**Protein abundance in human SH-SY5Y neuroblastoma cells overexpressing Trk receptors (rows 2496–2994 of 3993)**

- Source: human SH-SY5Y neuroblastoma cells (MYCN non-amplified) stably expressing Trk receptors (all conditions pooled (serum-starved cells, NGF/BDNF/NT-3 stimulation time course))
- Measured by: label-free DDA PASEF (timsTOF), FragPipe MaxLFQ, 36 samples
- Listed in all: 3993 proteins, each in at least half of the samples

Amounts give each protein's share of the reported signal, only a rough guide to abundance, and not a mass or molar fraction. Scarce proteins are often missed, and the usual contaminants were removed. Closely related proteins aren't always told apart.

| gene name | accession | abundance (ppm) | detected in |
| --- | --- | --- | --- |
| CDC26 | Q8NHZ8 | 80 | 36/36 |
| NDUFS4 | O43181 | 80 | 36/36 |
| AGL | P35573 | 80 | 36/36 |
| OGFOD1 | Q8N543 | 80 | 35/36 |
| CUL4A | Q13619 | 80 | 36/36 |
| EXTL2 | Q9UBQ6 | 80 | 32/36 |
| ANXA4 | P09525 | 80 | 36/36 |
| DDX41 | Q9UJV9 | 80 | 36/36 |
| ABLIM1 | O14639 | 80 | 33/36 |
| BCAP29 | Q9UHQ4 | 80 | 36/36 |
| GPC6 | Q9Y625 | 80 | 36/36 |
| CLTCL1 | P53675 | 80 | 29/36 |
| RPAP1 | Q9BWH6 | 80 | 36/36 |
| PTPN23 | Q9H3S7 | 80 | 36/36 |
| WAC | Q9BTA9 | 80 | 36/36 |
| EXOSC2 | Q13868 | 80 | 29/36 |
| ECPAS | Q5VYK3 | 80 | 36/36 |
| ERGIC1 | Q969X5 | 80 | 36/36 |
| BROX | Q5VW32 | 80 | 30/36 |
| PICALM | Q13492 | 80 | 36/36 |
| CCDC88A | Q3V6T2 | 80 | 36/36 |
| RBM15 | Q96T37 | 80 | 36/36 |
| OSBPL9 | Q96SU4 | 80 | 30/36 |
| SZRD1 | Q7Z422 | 80 | 36/36 |
| LLPH | Q9BRT6 | 80 | 36/36 |
| THOC1 | Q96FV9 | 80 | 36/36 |
| SETDB1 | Q15047 | 80 | 35/36 |
| FKBP9 | O95302 | 80 | 34/36 |
| RAB32 | Q13637 | 80 | 36/36 |
| AP3B1 | O00203 | 79 | 36/36 |
| COQ8A | Q8NI60 | 79 | 36/36 |
| OSBPL8 | Q9BZF1 | 79 | 36/36 |
| ATP2B1 | P20020 | 79 | 36/36 |
| NEDD1 | Q8NHV4 | 79 | 36/36 |
| DPY30 | Q9C005 | 79 | 34/36 |
| ERC1 | Q8IUD2 | 79 | 36/36 |
| UTP15 | Q8TED0 | 79 | 36/36 |
| SMPD4 | Q9NXE4 | 79 | 35/36 |
| PDXP | Q96GD0 | 79 | 33/36 |
| RNF5 | Q99942 | 79 | 25/36 |
| STAMBP | O95630 | 79 | 35/36 |
| FN3KRP | Q9HA64 | 79 | 36/36 |
| TCEAL4 | Q96EI5 | 79 | 35/36 |
| NUDT11 | Q96G61 | 79 | 36/36 |
| HLA-A | P04439 | 79 | 36/36 |
| SFXN3 | Q9BWM7 | 79 | 36/36 |
| ACBD6 | Q9BR61 | 79 | 35/36 |
| SH3GL1 | Q99961 | 79 | 35/36 |
| IDH3G | P51553 | 79 | 35/36 |
| PITHD1 | Q9GZP4 | 79 | 36/36 |
| BRAT1 | Q6PJG6 | 79 | 36/36 |
| CHMP2A | O43633 | 79 | 31/36 |
| FBXL18 | Q96ME1 | 79 | 36/36 |
| ZNF281 | Q9Y2X9 | 79 | 32/36 |
| PRPSAP1 | Q14558 | 79 | 31/36 |
| TUBGCP3 | Q96CW5 | 79 | 36/36 |
| PPP2R5C | Q13362 | 79 | 35/36 |
| DCX | O43602 | 78 | 36/36 |
| LZIC | Q8WZA0 | 78 | 36/36 |
| ZNF830 | Q96NB3 | 78 | 29/36 |
| ALDH16A1 | Q8IZ83 | 78 | 34/36 |
| GNS | P15586 | 78 | 34/36 |
| C5orf22 | Q49AR2 | 78 | 36/36 |
| BCR | P11274 | 78 | 34/36 |
| GNE | Q9Y223 | 78 | 36/36 |
| METTL13 | Q8N6R0 | 78 | 35/36 |
| SLC25A15 | Q9Y619 | 78 | 36/36 |
| LARP4 | Q71RC2 | 78 | 36/36 |
| MRPS18B | Q9Y676 | 78 | 35/36 |
| NIT1 | Q86X76 | 78 | 26/36 |
| ARL6IP4 | Q66PJ3 | 78 | 31/36 |
| NCK1 | P16333 | 78 | 27/36 |
| BDH2 | Q9BUT1 | 78 | 35/36 |
| AP1B1 | Q10567 | 78 | 18/36 |
| ECI2 | O75521 | 78 | 36/36 |
| ZMYM2 | Q9UBW7 | 78 | 36/36 |
| DHTKD1 | Q96HY7 | 78 | 33/36 |
| AGO2 | Q9UKV8 | 78 | 36/36 |
| ACTR10 | Q9NZ32 | 78 | 35/36 |
| CD276 | Q5ZPR3 | 78 | 36/36 |
| RSBN1L | Q6PCB5 | 78 | 36/36 |
| CCDC6 | Q16204 | 78 | 36/36 |
| GALE | Q14376 | 78 | 35/36 |
| FAM91A1 | Q658Y4 | 78 | 29/36 |
| MSH3 | P20585 | 77 | 19/36 |
| MRPL17 | Q9NRX2 | 77 | 36/36 |
| WDR46 | O15213 | 77 | 36/36 |
| KRR1 | Q13601 | 77 | 34/36 |
| LYPLA1 | O75608 | 77 | 35/36 |
| KCTD5 | Q9NXV2 | 77 | 36/36 |
| CPT1A | P50416 | 77 | 35/36 |
| RPIA | P49247 | 77 | 36/36 |
| ATG3 | Q9NT62 | 77 | 34/36 |
| TOP2A | P11388 | 77 | 36/36 |
| KCTD1 | Q719H9 | 77 | 26/36 |
| PIR | O00625 | 77 | 36/36 |
| OCRL | Q01968 | 77 | 35/36 |
| CCNK | O75909 | 77 | 36/36 |
| NHLRC2 | Q8NBF2 | 77 | 36/36 |
| WDR74 | Q6RFH5 | 77 | 36/36 |
| CD2BP2 | O95400 | 77 | 36/36 |
| TUBGCP2 | Q9BSJ2 | 77 | 36/36 |
| CYRIB | Q9NUQ9 | 77 | 36/36 |
| SUMO3 | P55854 | 77 | 35/36 |
| ADI1 | Q9BV57 | 77 | 36/36 |
| ARMC6 | Q6NXE6 | 77 | 36/36 |
| NUP85 | Q9BW27 | 77 | 36/36 |
| MAP1LC3B2 | A6NCE7 | 77 | 31/36 |
| VPS72 | Q15906 | 77 | 36/36 |
| XPR1 | Q9UBH6 | 77 | 36/36 |
| SUN1 | O94901 | 77 | 36/36 |
| GSR | P00390 | 76 | 36/36 |
| LPCAT1 | Q8NF37 | 76 | 35/36 |
| CCDC97 | Q96F63 | 76 | 36/36 |
| TOMM6 | Q96B49 | 76 | 36/36 |
| GPC2 | Q8N158 | 76 | 36/36 |
| MAP4K4 | O95819 | 76 | 36/36 |
| UTP18 | Q9Y5J1 | 76 | 36/36 |
| SCOC | Q9UIL1 | 76 | 36/36 |
| EXOC8 | Q8IYI6 | 76 | 36/36 |
| POLDIP3 | Q9BY77 | 76 | 36/36 |
| PLCB3 | Q01970 | 76 | 35/36 |
| TMOD2 | Q9NZR1 | 76 | 36/36 |
| ZMYND8 | Q9ULU4 | 76 | 36/36 |
| RPH3A | Q9Y2J0 | 76 | 23/36 |
| TKFC | Q3LXA3 | 76 | 36/36 |
| CHCHD6 | Q9BRQ6 | 76 | 36/36 |
| MDN1 | Q9NU22 | 76 | 36/36 |
| WDR26 | Q9H7D7 | 76 | 36/36 |
| TARS2 | Q9BW92 | 76 | 24/36 |
| MED31 | Q9Y3C7 | 76 | 36/36 |
| GPKOW | Q92917 | 76 | 36/36 |
| PEF1 | Q9UBV8 | 76 | 36/36 |
| C9orf78 | Q9NZ63 | 75 | 36/36 |
| CRELD2 | Q6UXH1 | 75 | 35/36 |
| PPM1F | P49593 | 75 | 34/36 |
| ARGLU1 | Q9NWB6 | 75 | 35/36 |
| NEK9 | Q8TD19 | 75 | 36/36 |
| GLUL | P15104 | 75 | 36/36 |
| VPS13C | Q709C8 | 75 | 35/36 |
| TLN2 | Q9Y4G6 | 75 | 36/36 |
| GRN | P28799 | 75 | 36/36 |
| AKR7A2 | O43488 | 75 | 34/36 |
| SNRPA1 | P09661 | 75 | 35/36 |
| ANO6 | Q4KMQ2 | 75 | 33/36 |
| UBE2G2 | P60604 | 75 | 36/36 |
| ARHGAP35 | Q9NRY4 | 75 | 36/36 |
| MON2 | Q7Z3U7 | 75 | 34/36 |
| ZFPL1 | O95159 | 75 | 36/36 |
| DNM1L | O00429 | 75 | 30/36 |
| GTF3C3 | Q9Y5Q9 | 75 | 36/36 |
| TENM3 | Q9P273 | 75 | 36/36 |
| PPP3R1 | P63098 | 75 | 33/36 |
| TRMT112 | Q9UI30 | 75 | 36/36 |
| WASHC2A | Q641Q2 | 75 | 36/36 |
| RRM2B | Q7LG56 | 75 | 35/36 |
| METTL2A | Q96IZ6 | 74 | 28/36 |
| SCLY | Q96I15 | 74 | 36/36 |
| EMC8 | O43402 | 74 | 36/36 |
| MAP4K5 | Q9Y4K4 | 74 | 31/36 |
| MMUT | P22033 | 74 | 36/36 |
| CSK | P41240 | 74 | 33/36 |
| ARID3A | Q99856 | 74 | 35/36 |
| RAB39A | Q14964 | 74 | 29/36 |
| NDUFS5 | O43920 | 74 | 36/36 |
| SLC25A29 | Q8N8R3 | 74 | 31/36 |
| CUL5 | Q93034 | 74 | 36/36 |
| RNF14 | Q9UBS8 | 74 | 31/36 |
| G6PC3 | Q9BUM1 | 74 | 36/36 |
| GANAB | Q14697 | 74 | 31/36 |
| ETFB | P38117 | 74 | 28/36 |
| ISG20L2 | Q9H9L3 | 74 | 33/36 |
| EHMT2 | Q96KQ7 | 74 | 35/36 |
| SAP30 | O75446 | 74 | 36/36 |
| RHOG | P84095 | 74 | 33/36 |
| NOMO1 | Q15155 | 74 | 36/36 |
| NUDT15 | Q9NV35 | 74 | 36/36 |
| PEX16 | Q9Y5Y5 | 74 | 26/36 |
| INTS1 | Q8N201 | 74 | 36/36 |
| CLGN | O14967 | 74 | 36/36 |
| LAS1L | Q9Y4W2 | 74 | 33/36 |
| EIF4E2 | O60573 | 74 | 36/36 |
| SRSF12 | Q8WXF0 | 73 | 36/36 |
| GNAI2 | P04899 | 73 | 36/36 |
| COASY | Q13057 | 73 | 36/36 |
| WIZ | O95785 | 73 | 34/36 |
| TNPO2 | O14787 | 73 | 35/36 |
| VPS18 | Q9P253 | 73 | 36/36 |
| NUCB2 | P80303 | 73 | 36/36 |
| ARL2BP | Q9Y2Y0 | 73 | 36/36 |
| SWAP70 | Q9UH65 | 73 | 36/36 |
| WDR45B | Q5MNZ6 | 73 | 32/36 |
| SARS2 | Q9NP81 | 73 | 33/36 |
| STRN | O43815 | 73 | 36/36 |
| CCDC9 | Q9Y3X0 | 73 | 36/36 |
| SLC25A24 | Q6NUK1 | 73 | 33/36 |
| MYO9B | Q13459 | 73 | 29/36 |
| RELA | Q04206 | 73 | 36/36 |
| PNPT1 | Q8TCS8 | 73 | 36/36 |
| GCDH | Q92947 | 73 | 36/36 |
| MRPL35 | Q9NZE8 | 73 | 36/36 |
| TEAD1 | P28347 | 73 | 36/36 |
| ASH2L | Q9UBL3 | 73 | 36/36 |
| HSPA14 | Q0VDF9 | 73 | 34/36 |
| AFG2A | Q8NB90 | 73 | 36/36 |
| MRPL57 | Q9BQC6 | 73 | 19/36 |
| SMAP1 | Q8IYB5 | 73 | 33/36 |
| VPS26B | Q4G0F5 | 73 | 35/36 |
| PIGT | Q969N2 | 72 | 34/36 |
| CUL2 | Q13617 | 72 | 36/36 |
| EIF2B4 | Q9UI10 | 72 | 36/36 |
| EIF2B3 | Q9NR50 | 72 | 34/36 |
| TRIM2 | Q9C040 | 72 | 36/36 |
| MORC2 | Q9Y6X9 | 72 | 36/36 |
| UNC13D | Q70J99 | 72 | 36/36 |
| DDX24 | Q9GZR7 | 72 | 36/36 |
| BRCC3 | P46736 | 72 | 32/36 |
| NOP9 | Q86U38 | 72 | 31/36 |
| CLTB | P09497 | 72 | 36/36 |
| MRPL46 | Q9H2W6 | 72 | 35/36 |
| MGME1 | Q9BQP7 | 72 | 36/36 |
| APOOL | Q6UXV4 | 72 | 36/36 |
| STX1A | Q16623 | 72 | 36/36 |
| NUDT9 | Q9BW91 | 72 | 36/36 |
| DRG1 | Q9Y295 | 72 | 33/36 |
| PRAME | P78395 | 72 | 34/36 |
| OTUD6B | Q8N6M0 | 72 | 36/36 |
| GBF1 | Q92538 | 72 | 36/36 |
| CDR2L | Q86X02 | 72 | 27/36 |
| SYF2 | O95926 | 72 | 36/36 |
| CAMLG | P49069 | 71 | 36/36 |
| ADD3 | Q9UEY8 | 71 | 36/36 |
| STK10 | O94804 | 71 | 36/36 |
| ADGRL2 | O95490 | 71 | 35/36 |
| UBFD1 | O14562 | 71 | 36/36 |
| PLCG1 | P19174 | 71 | 36/36 |
| ROCK2 | O75116 | 71 | 36/36 |
| LSG1 | Q9H089 | 71 | 30/36 |
| GOLGA2 | Q08379 | 71 | 36/36 |
| CDC42BPB | Q9Y5S2 | 71 | 36/36 |
| CGGBP1 | Q9UFW8 | 71 | 35/36 |
| MRPS25 | P82663 | 71 | 36/36 |
| ANKRD28 | O15084 | 71 | 36/36 |
| SCYL2 | Q6P3W7 | 71 | 36/36 |
| RCN3 | Q96D15 | 71 | 36/36 |
| TAF6 | P49848 | 71 | 36/36 |
| EEA1 | Q15075 | 71 | 31/36 |
| KIF4A | O95239 | 71 | 35/36 |
| MED4 | Q9NPJ6 | 71 | 34/36 |
| IMP3 | Q9NV31 | 71 | 35/36 |
| SH3GLB1 | Q9Y371 | 71 | 30/36 |
| RINT1 | Q6NUQ1 | 71 | 32/36 |
| GSK3B | P49841 | 71 | 36/36 |
| SPTLC2 | O15270 | 70 | 36/36 |
| EXOC6 | Q8TAG9 | 70 | 36/36 |
| LRWD1 | Q9UFC0 | 70 | 36/36 |
| FDX1 | P10109 | 70 | 36/36 |
| AARS2 | Q5JTZ9 | 70 | 35/36 |
| GAL | P22466 | 70 | 31/36 |
| RBM28 | Q9NW13 | 70 | 36/36 |
| RRP8 | O43159 | 70 | 35/36 |
| WASHC5 | Q12768 | 70 | 36/36 |
| NEFL | P07196 | 70 | 35/36 |
| RP9 | Q8TA86 | 70 | 36/36 |
| IMPDH1 | P20839 | 70 | 33/36 |
| ACSF3 | Q4G176 | 70 | 27/36 |
| SAP130 | Q9H0E3 | 70 | 36/36 |
| VTI1B | Q9UEU0 | 70 | 33/36 |
| TPX2 | Q9ULW0 | 70 | 34/36 |
| CELF3 | Q5SZQ8 | 70 | 35/36 |
| ANAPC2 | Q9UJX6 | 70 | 35/36 |
| ODR4 | Q5SWX8 | 70 | 36/36 |
| MFSD9 | Q8NBP5 | 70 | 27/36 |
| DNAJC9 | Q8WXX5 | 70 | 36/36 |
| CHD1L | Q86WJ1 | 70 | 36/36 |
| MRPL22 | Q9NWU5 | 70 | 36/36 |
| GCLM | P48507 | 70 | 34/36 |
| UBE2Z | Q9H832 | 70 | 36/36 |
| AKT1S1 | Q96B36 | 70 | 26/36 |
| GSPT2 | Q8IYD1 | 70 | 34/36 |
| C1orf122 | Q6ZSJ8 | 70 | 32/36 |
| PPIG | Q13427 | 70 | 36/36 |
| ATP5F1D | P30049 | 70 | 29/36 |
| SS18L1 | O75177 | 70 | 36/36 |
| MRPS18A | Q9NVS2 | 70 | 36/36 |
| NME7 | Q9Y5B8 | 70 | 34/36 |
| GINS3 | Q9BRX5 | 70 | 35/36 |
| EDC3 | Q96F86 | 70 | 36/36 |
| AKT1 | P31749 | 69 | 36/36 |
| ZMAT2 | Q96NC0 | 69 | 28/36 |
| ABRAXAS2 | Q15018 | 69 | 36/36 |
| PIH1D1 | Q9NWS0 | 69 | 23/36 |
| PANK4 | Q9NVE7 | 69 | 34/36 |
| ZMYM4 | Q5VZL5 | 69 | 36/36 |
| NOP14 | P78316 | 69 | 36/36 |
| PREB | Q9HCU5 | 69 | 20/36 |
| NCK2 | O43639 | 69 | 27/36 |
| MED27 | Q6P2C8 | 69 | 36/36 |
| PNKP | Q96T60 | 69 | 30/36 |
| CSTB | P04080 | 69 | 36/36 |
| VPS35L | Q7Z3J2 | 69 | 36/36 |
| HEATR1 | Q9H583 | 69 | 36/36 |
| HSPA13 | P48723 | 69 | 33/36 |
| PRKAG1 | P54619 | 69 | 31/36 |
| RPE | Q96AT9 | 69 | 35/36 |
| TMOD1 | P28289 | 69 | 34/36 |
| RFC1 | P35251 | 69 | 32/36 |
| HAUS6 | Q7Z4H7 | 69 | 36/36 |
| GGA1 | Q9UJY5 | 69 | 33/36 |
| SMAD4 | Q13485 | 69 | 35/36 |
| RBM6 | P78332 | 69 | 33/36 |
| RPL26L1 | Q9UNX3 | 69 | 29/36 |
| NMD3 | Q96D46 | 69 | 34/36 |
| KHDC4 | Q7Z7F0 | 68 | 36/36 |
| LSM6 | P62312 | 68 | 19/36 |
| LRCH3 | Q96II8 | 68 | 36/36 |
| MIEN1 | Q9BRT3 | 68 | 31/36 |
| PWP1 | Q13610 | 68 | 36/36 |
| MRPS33 | Q9Y291 | 68 | 36/36 |
| ORC5 | O43913 | 68 | 36/36 |
| WDR70 | Q9NW82 | 68 | 34/36 |
| NFXL1 | Q6ZNB6 | 68 | 33/36 |
| LZTFL1 | Q9NQ48 | 68 | 35/36 |
| SRGAP2 | O75044 | 68 | 36/36 |
| REPIN1 | Q9BWE0 | 68 | 35/36 |
| HDAC6 | Q9UBN7 | 68 | 29/36 |
| CDK5RAP3 | Q96JB5 | 68 | 36/36 |
| LMF2 | Q9BU23 | 68 | 36/36 |
| LRCH4 | O75427 | 68 | 36/36 |
| EXOSC6 | Q5RKV6 | 68 | 30/36 |
| AP1G1 | O43747 | 68 | 36/36 |
| RALYL | Q86SE5 | 68 | 34/36 |
| MRPS22 | P82650 | 68 | 33/36 |
| NUMB | P49757 | 68 | 36/36 |
| NAF1 | Q96HR8 | 68 | 29/36 |
| CYB5B | O43169 | 68 | 36/36 |
| AKAP8 | O43823 | 68 | 32/36 |
| CWC22 | Q9HCG8 | 67 | 36/36 |
| IVNS1ABP | Q9Y6Y0 | 67 | 36/36 |
| DIP2B | Q9P265 | 67 | 35/36 |
| ERLIN2 | O94905 | 67 | 32/36 |
| CTSA | P10619 | 67 | 36/36 |
| MRPL21 | Q7Z2W9 | 67 | 34/36 |
| TMEM165 | Q9HC07 | 67 | 34/36 |
| URB2 | Q14146 | 67 | 33/36 |
| TMEM41B | Q5BJD5 | 67 | 36/36 |
| MKI67 | P46013 | 67 | 33/36 |
| MRPL24 | Q96A35 | 67 | 34/36 |
| UBAP2 | Q5T6F2 | 67 | 34/36 |
| SSR3 | Q9UNL2 | 67 | 32/36 |
| H1-3 | P16402 | 67 | 34/36 |
| TRMT11 | Q7Z4G4 | 67 | 33/36 |
| MRPL9 | Q9BYD2 | 67 | 33/36 |
| ABCB7 | O75027 | 67 | 32/36 |
| TSC22D2 | O75157 | 67 | 35/36 |
| GEMIN4 | P57678 | 67 | 30/36 |
| ELP3 | Q9H9T3 | 67 | 30/36 |
| DNAJB6 | O75190 | 67 | 36/36 |
| ARMCX3 | Q9UH62 | 67 | 36/36 |
| CENPF | P49454 | 67 | 34/36 |
| WDFY1 | Q8IWB7 | 67 | 36/36 |
| C18orf32 | Q8TCD1 | 67 | 29/36 |
| TAB2 | Q9NYJ8 | 67 | 36/36 |
| UFSP2 | Q9NUQ7 | 67 | 31/36 |
| GFM2 | Q969S9 | 66 | 34/36 |
| NDUFA11 | Q86Y39 | 66 | 31/36 |
| SUGP1 | Q8IWZ8 | 66 | 30/36 |
| ESF1 | Q9H501 | 66 | 36/36 |
| ANAPC1 | Q9H1A4 | 66 | 36/36 |
| GALNT7 | Q86SF2 | 66 | 35/36 |
| TRIO | O75962 | 66 | 33/36 |
| NUB1 | Q9Y5A7 | 66 | 34/36 |
| TMED3 | Q9Y3Q3 | 66 | 35/36 |
| KDM4B | O94953 | 66 | 34/36 |
| CENPB | P07199 | 66 | 34/36 |
| MIPEP | Q99797 | 66 | 26/36 |
| CCDC51 | Q96ER9 | 66 | 36/36 |
| RIPK1 | Q13546 | 66 | 36/36 |
| MEPCE | Q7L2J0 | 66 | 36/36 |
| WDR47 | O94967 | 66 | 23/36 |
| PLEKHA6 | Q9Y2H5 | 66 | 36/36 |
| SRA1 | Q9HD15 | 66 | 31/36 |
| CIP2A | Q8TCG1 | 66 | 36/36 |
| RTCA | O00442 | 66 | 35/36 |
| YJU2 | Q9BW85 | 66 | 36/36 |
| PAPOLA | P51003 | 66 | 36/36 |
| FAM136A | Q96C01 | 66 | 36/36 |
| ADAM22 | Q9P0K1 | 66 | 36/36 |
| SMG6 | Q86US8 | 66 | 28/36 |
| DHX57 | Q6P158 | 66 | 36/36 |
| GABARAPL2 | P60520 | 66 | 36/36 |
| ATL2 | Q8NHH9 | 66 | 35/36 |
| RCOR1 | Q9UKL0 | 66 | 36/36 |
| COX15 | Q7KZN9 | 65 | 32/36 |
| STX12 | Q86Y82 | 65 | 35/36 |
| LANCL2 | Q9NS86 | 65 | 36/36 |
| C6orf120 | Q7Z4R8 | 65 | 30/36 |
| ILKAP | Q9H0C8 | 65 | 35/36 |
| CCDC50 | Q8IVM0 | 65 | 36/36 |
| STX8 | Q9UNK0 | 65 | 31/36 |
| TNKS1BP1 | Q9C0C2 | 65 | 35/36 |
| GPAT4 | Q86UL3 | 65 | 36/36 |
| FADS1 | O60427 | 65 | 33/36 |
| UBE2D3 | P61077 | 65 | 30/36 |
| NEUROG2 | Q9H2A3 | 65 | 36/36 |
| UBE2V2 | Q15819 | 65 | 20/36 |
| COG3 | Q96JB2 | 65 | 24/36 |
| RBM34 | P42696 | 65 | 33/36 |
| MAGED1 | Q9Y5V3 | 65 | 36/36 |
| TIMM8B | Q9Y5J9 | 65 | 34/36 |
| UQCRFS1 | P47985 | 65 | 34/36 |
| FUNDC2 | Q9BWH2 | 65 | 35/36 |
| EPS15L1 | Q9UBC2 | 65 | 36/36 |
| MORF4L1 | Q9UBU8 | 65 | 36/36 |
| NKRF | O15226 | 65 | 36/36 |
| STX3 | Q13277 | 65 | 32/36 |
| REXO4 | Q9GZR2 | 65 | 36/36 |
| MORF4L2 | Q15014 | 64 | 36/36 |
| RB1 | P06400 | 64 | 36/36 |
| DNAAF5 | Q86Y56 | 64 | 33/36 |
| DCTN4 | Q9UJW0 | 64 | 36/36 |
| LRRFIP2 | Q9Y608 | 64 | 36/36 |
| ABHD11 | Q8NFV4 | 64 | 34/36 |
| UQCC2 | Q9BRT2 | 64 | 35/36 |
| PARVB | Q9HBI1 | 64 | 35/36 |
| LCMT1 | Q9UIC8 | 64 | 27/36 |
| NAGK | Q9UJ70 | 64 | 35/36 |
| PDLIM4 | P50479 | 64 | 35/36 |
| CIAO1 | O76071 | 64 | 32/36 |
| AKAP13 | Q12802 | 64 | 36/36 |
| EXOC3 | O60645 | 64 | 36/36 |
| MOV10 | Q9HCE1 | 64 | 36/36 |
| PKN1 | Q16512 | 64 | 31/36 |
| HSD17B7 | P56937 | 64 | 36/36 |
| NEMF | O60524 | 64 | 36/36 |
| COA6 | Q5JTJ3 | 64 | 36/36 |
| PCYOX1L | Q8NBM8 | 64 | 35/36 |
| PRMT3 | O60678 | 64 | 36/36 |
| WDR89 | Q96FK6 | 64 | 36/36 |
| TACC2 | O95359 | 64 | 36/36 |
| TMEM33 | P57088 | 64 | 36/36 |
| AAMDC | Q9H7C9 | 63 | 30/36 |
| TMEM70 | Q9BUB7 | 63 | 35/36 |
| PRCP | P42785 | 63 | 36/36 |
| FIS1 | Q9Y3D6 | 63 | 36/36 |
| ZNF121 | P58317 | 63 | 36/36 |
| STK11IP | Q8N1F8 | 63 | 34/36 |
| PVR | P15151 | 63 | 36/36 |
| TMX3 | Q96JJ7 | 63 | 36/36 |
| MAPK8IP3 | Q9UPT6 | 63 | 36/36 |
| PARD3 | Q8TEW0 | 63 | 35/36 |
| ITGAV | P06756 | 63 | 25/36 |
| FNTA | P49354 | 63 | 32/36 |
| SCRN3 | Q0VDG4 | 63 | 32/36 |
| FMR1 | Q06787 | 63 | 36/36 |
| MRPS6 | P82932 | 63 | 35/36 |
| SNX17 | Q15036 | 63 | 31/36 |
| BET1 | O15155 | 63 | 25/36 |
| CCDC71 | Q8IV32 | 63 | 31/36 |
| ADO | Q96SZ5 | 63 | 26/36 |
| B3GLCT | Q6Y288 | 63 | 28/36 |
| ACAA1 | P09110 | 63 | 36/36 |
| NVL | O15381 | 63 | 35/36 |
| CKS2 | P33552 | 63 | 36/36 |
| LIMS1 | P48059 | 63 | 36/36 |
| ARVCF | O00192 | 63 | 25/36 |
| PTPRN | Q16849 | 63 | 21/36 |
| KIF13B | Q9NQT8 | 62 | 34/36 |
| MRPL18 | Q9H0U6 | 62 | 33/36 |
| NKAP | Q8N5F7 | 62 | 30/36 |
| CNTN1 | Q12860 | 62 | 32/36 |
| NBN | O60934 | 62 | 36/36 |
| LPIN1 | Q14693 | 62 | 35/36 |
| SETMAR | Q53H47 | 62 | 36/36 |
| MED10 | Q9BTT4 | 62 | 36/36 |
| ITPR2 | Q14571 | 62 | 36/36 |
| UBR5 | O95071 | 62 | 36/36 |
| PSMG1 | O95456 | 62 | 35/36 |
| BTAF1 | O14981 | 62 | 36/36 |
| VPS53 | Q5VIR6 | 62 | 35/36 |
| CDKN2C | P42773 | 62 | 35/36 |
| ACO1 | P21399 | 62 | 36/36 |
| KAT8 | Q9H7Z6 | 62 | 36/36 |
| TUBB2A | Q13885 | 62 | 25/36 |
| DDRGK1 | Q96HY6 | 62 | 35/36 |
| MDK | P21741 | 62 | 25/36 |
| LARP4B | Q92615 | 62 | 36/36 |
| WDR77 | Q9BQA1 | 62 | 29/36 |
| TFAP2B | Q92481 | 62 | 36/36 |
| SBNO1 | A3KN83 | 62 | 35/36 |
| PRKRIP1 | Q9H875 | 62 | 36/36 |
| NACAD | O15069 | 62 | 36/36 |
| VCPIP1 | Q96JH7 | 62 | 36/36 |
| MACO1 | Q8N5G2 | 62 | 29/36 |
| CDK4 | P11802 | 62 | 36/36 |
| RBM15B | Q8NDT2 | 62 | 31/36 |
| PPP1R11 | O60927 | 62 | 36/36 |
| R3HDM1 | Q15032 | 61 | 29/36 |
| ECI1 | P42126 | 61 | 22/36 |